# Saccharomyces cerevisiae TMA108 Protein TMA108

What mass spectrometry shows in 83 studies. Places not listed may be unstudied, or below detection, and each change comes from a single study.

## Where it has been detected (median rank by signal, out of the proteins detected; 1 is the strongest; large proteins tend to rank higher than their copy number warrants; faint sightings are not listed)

• cultured cells [rank 930 of 3200 (77 studies, middle half 680 to 1100)]
• meiotic cells [rank 1100 of 2600 (1 study)]
• colonies [rank 1400 of 2500 (1 study)]

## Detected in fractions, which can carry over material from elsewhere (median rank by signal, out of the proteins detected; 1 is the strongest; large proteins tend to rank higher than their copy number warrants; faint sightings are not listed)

• cultured cells, 78,000 g pellet [rank 300 of 2800 (1 study)]
• cultured cells, crude membranes [rank 450 of 3500 (1 study)]
• cultured cells, insoluble fraction [rank 650 of 3200 (2 studies, 430 to 860)]
• cultured cells, 24,000 g pellet [rank 790 of 3400 (1 study)]
• cultured cells, chromatin [rank 1100 of 4600 (1 study)]

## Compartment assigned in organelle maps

• cytosol [yeast cells]

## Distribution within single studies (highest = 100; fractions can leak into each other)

• fractions of cultured cells: crude membranes 100, whole 44, carbonate-washed membranes 40, ER membranes, Rtn1 immunoisolation 14
• fractions of cultured cells: 78,000 g pellet 100, 24,000 g pellet 34, cytosol 25, 1,000 g pellet 22, down to 6,000 g pellet 12

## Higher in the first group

• 37 °C for 60 min vs 25 °C, wild type — Saccharomyces cerevisiae cells — 1.7x (n=3)
• ubc4 deletion vs wild type — exponentially growing Saccharomyces cerevisiae W303 cells in YEPD medium at 25 °C — 1.3x (n=3)

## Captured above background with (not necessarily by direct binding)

• HA-PUB1 mutant N pull-down vs background control pull-down — anti-HA pull-downs from Saccharomyces cerevisiae cell lysates — 3.1x (n=5)
• Prp43-TAP pull-down vs untagged control pull-down — TAP pull-downs from Saccharomyces cerevisiae BY4741 cells grown in YPD — 6.2x (n=4)